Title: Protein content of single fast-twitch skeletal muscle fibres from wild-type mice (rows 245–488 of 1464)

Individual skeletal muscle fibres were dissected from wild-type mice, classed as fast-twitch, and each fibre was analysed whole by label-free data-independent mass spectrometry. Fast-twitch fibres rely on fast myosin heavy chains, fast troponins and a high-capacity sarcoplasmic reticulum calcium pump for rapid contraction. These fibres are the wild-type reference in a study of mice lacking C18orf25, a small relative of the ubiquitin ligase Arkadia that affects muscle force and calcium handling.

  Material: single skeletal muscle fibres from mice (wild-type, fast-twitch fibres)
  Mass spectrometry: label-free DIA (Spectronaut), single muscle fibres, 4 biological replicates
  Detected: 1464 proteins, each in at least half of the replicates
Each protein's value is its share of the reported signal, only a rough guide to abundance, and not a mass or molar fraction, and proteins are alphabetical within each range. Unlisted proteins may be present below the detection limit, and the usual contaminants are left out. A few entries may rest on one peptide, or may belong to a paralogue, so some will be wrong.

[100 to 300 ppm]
  Abcb7 Iron-sulfur clusters transporter ABCB7, mitochondrial
  Acaa2 3-ketoacyl-CoA thiolase, mitochondrial
  Ahnak AHNAK nucleoprotein (desmoyokin)
  Ak1 Adenylate kinase isoenzyme 1
  Ampd1 AMP deaminase 1
  Ankrd2 Ankyrin repeat domain-containing protein 2
  Apoa1 Apolipoprotein A-I
  Apool MICOS complex subunit Mic27
  Capn3 Calpain-3
  Casq2 Calsequestrin-2
  Col6a1 Collagen alpha-1(VI) chain
  Csrp3 Cysteine and glycine-rich protein 3
  Ddx39b Spliceosome RNA helicase Ddx39b
  Dlst Dihydrolipoyllysine-residue succinyltransferase component of 2-oxoglutarate dehydrogenase complex, mitochondrial
  Eci1 Enoyl-CoA delta isomerase 1, mitochondrial
  Eef1g Elongation factor 1-gamma
  Esd S-formylglutathione hydrolase
  Etfa Electron transfer flavoprotein subunit alpha, mitochondrial
  Fau Ubiquitin-like FUBI-ribosomal protein eS30 fusion protein
  Fga Fibrinogen alpha chain
  Gbe1 1,4-alpha-glucan-branching enzyme
  Gm5478 Predicted pseudogene 5478
  Gyg1 Glycogenin-1
  H2az1/H2az2 Histone H2A.Z
  Hacd1 Very-long-chain (3R)-3-hydroxyacyl-CoA dehydratase 1
  Hells Lymphocyte-specific helicase
  Hhatl Protein-cysteine N-palmitoyltransferase HHAT-like protein
  Hnrnpc Heterogeneous nuclear ribonucleoproteins C1/C2
  Hnrnpk Heterogeneous nuclear ribonucleoprotein K
  Hsp90b1 Endoplasmin
  Hspa5 Endoplasmic reticulum chaperone BiP
  Hspb1 Heat shock protein beta-1
  Hspb7 Heat shock protein beta-7
  Idh3a Isocitrate dehydrogenase [NAD] subunit alpha, mitochondrial
  Jph1 Junctophilin-1
  Jsrp1 Isoform of Q3MI48, Junctional sarcoplasmic reticulum protein 1
  Klhl40 Kelch-like protein 40
  Lmo7 LIM domain only 7
  Macroh2a1 Core histone macro-H2A.1
  Mcur1 Mitochondrial calcium uniporter regulator 1
  Mif Macrophage migration inhibitory factor
  Mtch2 Mitochondrial carrier homolog 2
  Mtnd5 NADH-ubiquinone oxidoreductase chain 5
  Myh7b Myosin-7B
  Myl12b Myosin regulatory light chain 12B
  Mypn Myopalladin
  Ndufa5 NADH dehydrogenase [ubiquinone] 1 alpha subcomplex subunit 5
  Ndufa9 NADH dehydrogenase [ubiquinone] 1 alpha subcomplex subunit 9, mitochondrial
  Ndufb11 NADH dehydrogenase [ubiquinone] 1 beta subcomplex subunit 11, mitochondrial
  Ndufb3 NADH dehydrogenase [ubiquinone] 1 beta subcomplex subunit 3
  Ndufb6 NADH dehydrogenase [ubiquinone] 1 beta subcomplex subunit 6
  Ndufb9 NADH dehydrogenase [ubiquinone] 1 beta subcomplex subunit 9
  Ndufs7 NADH dehydrogenase [ubiquinone] iron-sulfur protein 7, mitochondrial
  Nexn Isoform of Q7TPW1, Nexilin
  Nid1 Nidogen-1
  Nme1 Nucleoside diphosphate kinase A
  Nme2 Nucleoside diphosphate kinase B
  Npm1 Nucleophosmin
  Pdlim1 PDZ and LIM domain protein 1
  Pgk1 Phosphoglycerate kinase 1
  Phb1 Prohibitin 1
  Pramel33 Isoform of J3QN52, PRAME-like 33
  Prdx3 Thioredoxin-dependent peroxide reductase, mitochondrial
  Psma1 Proteasome subunit alpha type-1
  Pura Transcriptional activator protein Pur-alpha
  Pygm Glycogen phosphorylase, muscle form
  Rpl10a Isoform of P53026, Ribosomal protein
  Rpl12 Large ribosomal subunit protein uL11
  Rpl13 Large ribosomal subunit protein eL13
  Rpl13a Large ribosomal subunit protein uL13
  Rpl26 Large ribosomal subunit protein uL24
  Rpl31 Large ribosomal subunit protein eL31
  Rpl3l Large ribosomal subunit protein uL3-like
  Rpl9 Large ribosomal subunit protein uL6
  Rplp0 Large ribosomal subunit protein uL10
  Rps11 Small ribosomal subunit protein uS17
  Rps18 Small ribosomal subunit protein uS13
  Rps24 Small ribosomal subunit protein eS24
  Rps25 Small ribosomal subunit protein eS25
  Rps27 Small ribosomal subunit protein eS27
  Rps3 Small ribosomal subunit protein uS3
  Rps3a Small ribosomal subunit protein eS1
  Rtn4 Reticulon-4
  Snta1 Isoform of Q61234, Alpha-1-syntrophin
  Sptbn1 Spectrin beta chain, non-erythrocytic 1
  Styxl2 Serine/threonine/tyrosine-interacting-like protein 2
  Svil Supervillin
  Sytl2 Synaptotagmin-like protein 2
  Tmem38a Trimeric intracellular cation channel type A
  Ttc28 Tetratricopeptide repeat protein 28
  Ybx3 Y-box-binding protein 3
  Ywhae 14-3-3 protein epsilon
  Znf692 Zinc finger protein 692

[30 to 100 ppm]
  Ablim1 Isoform of Q8K4G5, Actin-binding LIM protein 1
  Acad12 Acyl-Coenzyme A dehydrogenase family, member 12
  Acadl Isoform of P51174, Long-chain specific acyl-CoA dehydrogenase, mitochondrial
  Acadm Medium-chain specific acyl-CoA dehydrogenase, mitochondrial
  Acsl1 Long-chain-fatty-acid--CoA ligase 1
  Actr2 Actin-related protein 2
  Agl Glycogen debranching enzyme
  Ank2 Ankyrin-2
  Anxa2 Annexin A2
  Apoo MICOS complex subunit Mic26
  Aqp1 Aquaporin-1
  Aspn Asporin
  Atad1 Outer mitochondrial transmembrane helix translocase
  Atp1a1 Sodium/potassium-transporting ATPase subunit alpha-1
  Atp5me ATP synthase F(0) complex subunit e, mitochondrial
  Atp5mj ATP synthase F(0) complex subunit j, mitochondrial
  Atp5pd ATP synthase peripheral stalk subunit d, mitochondrial
  Bcap31 B-cell receptor-associated protein 31
  Bdh1 D-beta-hydroxybutyrate dehydrogenase, mitochondrial
  Cacna2d1 Voltage-dependent calcium channel subunit alpha-2/delta-1
  Ccdc149 Isoform of F6V035, Coiled-coil domain-containing 149
  Cenpv Centromere protein V
  Cfl1 Cofilin-1
  Ciart Circadian-associated transcriptional repressor
  Col4a1 Collagen alpha-1(IV) chain
  Col6a2 Collagen alpha-2(VI) chain
  Cox6a2 Cytochrome c oxidase subunit 6A2, mitochondrial
  Cox6b1 Cytochrome c oxidase subunit 6B1
  Dars1 Aspartate--tRNA ligase, cytoplasmic
  Dbt Lipoamide acyltransferase component of branched-chain alpha-keto acid dehydrogenase complex, mitochondrial
  Dcn Decorin
  Dctn1 Dynactin subunit 1
  Ddx3x ATP-dependent RNA helicase DDX3X
  Dnaja3 DnaJ homolog subfamily A member 3, mitochondrial
  Dnajb4 DnaJ homolog subfamily B member 4
  Eif4a2 Eukaryotic initiation factor 4A-II
  Eif5a Eukaryotic translation initiation factor 5A-1
  Etfdh Electron transfer flavoprotein-ubiquinone oxidoreductase, mitochondrial
  Fabp4 Fatty acid-binding protein, adipocyte
  Fgb Fibrinogen beta chain
  Fgg Fibrinogen gamma chain
  Fsd2 Fibronectin type III and SPRY domain-containing protein 2
  Fundc2 FUN14 domain-containing protein 2
  Fxr1 RNA-binding protein FXR1
  Got1 Aspartate aminotransferase, cytoplasmic
  Got2 Aspartate aminotransferase, mitochondrial
  Gpi Glucose-6-phosphate isomerase
  Gsn Gelsolin
  Gys1 Glycogen [starch] synthase, muscle
  H1-5 Histone H1.5
  Hexb Beta-hexosaminidase subunit beta
  Hmgb1 High mobility group protein B1
  Hnrnpa3 Heterogeneous nuclear ribonucleoprotein A3
  Hnrnph1 Heterogeneous nuclear ribonucleoprotein H
  Hnrnpl Heterogeneous nuclear ribonucleoprotein L
  Hrc Histidine-rich calcium-binding protein
  Hsp90aa1 Heat shock protein HSP 90-alpha
  Hspd1 60 kDa heat shock protein, mitochondrial
  Hspe1 10 kDa heat shock protein, mitochondrial
  Idh2 Isocitrate dehydrogenase [NADP], mitochondrial
  Idh3g Isocitrate dehydrogenase [NAD] subunit gamma 1, mitochondrial
  Ighg2b Isoform of P01867, Immunoglobulin heavy constant gamma 2B
  Igkv10-96 Ig kappa chain V-V region HP R16.7
  Kgd4 Alpha-ketoglutarate dehydrogenase component 4
  Krt8 Keratin, type II cytoskeletal 8
  Ktn1 Isoform of Q61595, Kinectin
  Lamb1 Laminin subunit beta-1
  Lamb2 Laminin subunit beta-2
  Lmnb2 Lamin-B2
  Lmod2 Leiomodin-2
  Micos13 MICOS complex subunit MIC13
  Mlip Muscular LMNA-interacting protein
  mt-Co3 Cytochrome c oxidase subunit 3
  Mybpc2 Myosin-binding protein C, fast-type
  Myh9 Myosin-9
  Myl6 Myosin light polypeptide 6
  Naca Nascent polypeptide-associated complex subunit alpha, muscle-specific form
  Ndufa1 NADH dehydrogenase [ubiquinone] 1 alpha subcomplex subunit 1
  Ndufb1 NADH dehydrogenase [ubiquinone] 1 beta subcomplex subunit 1
  Ndufs3 NADH dehydrogenase [ubiquinone] iron-sulfur protein 3, mitochondrial
  P4hb Protein disulfide-isomerase
  Pabpc1 Polyadenylate-binding protein 1
  Park7 Parkinson disease protein 7 homolog
  Pbxip1 Pre-B-cell leukemia transcription factor-interacting protein 1
  Pdia3 Protein disulfide-isomerase A3
  Pdia4 Protein disulfide-isomerase A4
  Pfn1 Profilin-1
  Pgam1 Phosphoglycerate mutase 1
  Phb2 Prohibitin-2
  Ppp1r12b Protein phosphatase 1 regulatory subunit 12B
  Ppp1r3a Protein phosphatase 1 regulatory subunit 3A
  Ppp2cb/Ppp2ca Serine/threonine-protein phosphatase 2A catalytic subunit beta isoform
  Prdx1 Peroxiredoxin-1
  Prdx2 Peroxiredoxin-2
  Prdx5 Peroxiredoxin-5, mitochondrial
  Prkaca cAMP-dependent protein kinase catalytic subunit alpha
  Prr33 Isoform of Q8C494, Proline-rich protein 33
  Psmb1 Proteasome subunit beta type-1
  Ptma Prothymosin alpha
  Rack1 Small ribosomal subunit protein RACK1
  Ran GTP-binding nuclear protein Ran
  Rdx Radixin
  Rpl11 Large ribosomal subunit protein uL5
  Rpl17 Large ribosomal subunit protein uL22
  Rpl18 Large ribosomal subunit protein eL18
  Rpl22 Large ribosomal subunit protein eL22
  Rpl23a Large ribosomal subunit protein uL23
  Rpl24 Large ribosomal subunit protein eL24
  Rpl28 Large ribosomal subunit protein eL28
  Rpl29 Large ribosomal subunit protein eL29
  Rpl30 Large ribosomal subunit protein eL30
  Rpl32 Large ribosomal subunit protein eL32
  Rpl35 Large ribosomal subunit protein uL29
  Rpl35a Large ribosomal subunit protein eL33
  Rpl37a Large ribosomal subunit protein eL43
  Rpl38 Large ribosomal subunit protein eL38
  Rpl5 Large ribosomal subunit protein uL18
  Rps10 Small ribosomal subunit protein eS10
  Rps13 Small ribosomal subunit protein uS15
  Rps17 Small ribosomal subunit protein eS17
  Rps2 Small ribosomal subunit protein uS5
  Rps27l Small ribosomal subunit protein eS27-like
  Rps28 Small ribosomal subunit protein eS28
  Rps6 Small ribosomal subunit protein eS6
  Rpsa Small ribosomal subunit protein uS2
  Serpina1b Alpha-1-antitrypsin 1-2
  Sgcb Beta-sarcoglycan
  Sh3bgr SH3 domain-binding glutamic acid-rich protein
  Slc25a20 Mitochondrial carnitine/acylcarnitine carrier protein
  Snrpd2 Small nuclear ribonucleoprotein Sm D2
  Snrpe Small nuclear ribonucleoprotein E
  Sptan1 Spectrin alpha chain, non-erythrocytic 1
  Srsf3 Serine/arginine-rich splicing factor 3
  Stim1 Isoform of P70302, Stromal interaction molecule 1
  Sucla2 Succinate--CoA ligase [ADP-forming] subunit beta, mitochondrial
  Suclg1 Succinate--CoA ligase [ADP/GDP-forming] subunit alpha, mitochondrial
  Sun2 SUN domain-containing protein 2
  Tacc2 Isoform of Q9JJG0, Transforming acidic coiled-coil-containing protein 2
  Tcap Telethonin
  Tf Serotransferrin
  Tgif2lx2 TGFB-induced factor homeobox 2-like, X-linked 1
  Tgm2 Protein-glutamine gamma-glutamyltransferase 2
  Tnnt2 Troponin T, cardiac muscle
  Trim72 Tripartite motif-containing protein 72
  Tubb3 Tubulin beta-3 chain
  Tufm Elongation factor Tu, mitochondrial
  Twf2 Twinfilin-2
  Uqcc5 Ubiquinol-cytochrome c reductase complex assembly factor 5
  Uqcr10 Cytochrome b-c1 complex subunit 9
  Xirp2 Xin actin-binding repeat-containing protein 2
  Ybx1 Y-box-binding protein 1